# Oryza sativa P0585H11.104, Dirigent protein [A3BFU0]

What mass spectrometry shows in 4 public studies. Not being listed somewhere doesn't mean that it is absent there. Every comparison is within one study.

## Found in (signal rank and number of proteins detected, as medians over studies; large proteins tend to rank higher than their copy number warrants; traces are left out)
leaf | rank 670 of 7800 (3 studies, 660 to 4900)
seed | rank 1600 of 6000 (1 study)
seedling | rank 1800 of 4200 (1 study)

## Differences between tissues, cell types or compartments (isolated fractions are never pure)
seed vs leaf [Oryza sativa]: 2.6x lower (n=3)